**RABL6 – RAB, member RAS onco family like 6, Sus scrofa**

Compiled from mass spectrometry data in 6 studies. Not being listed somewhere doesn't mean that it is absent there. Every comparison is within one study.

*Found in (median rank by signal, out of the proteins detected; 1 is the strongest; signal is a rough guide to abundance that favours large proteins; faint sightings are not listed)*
pancreas | no. 1700 of 6500 (2 studies, 950 to 2500)
pancreatic ductal organoids | no. 2500 of 8300 (1 study)
caudate nucleus | no. 2100 of 5100 (1 study)
cerebral cortex | no. 2200 of 4600 (1 study)
endometrium | no. 2400 of 5100 (1 study)
lung | no. 2700 of 4600 (1 study)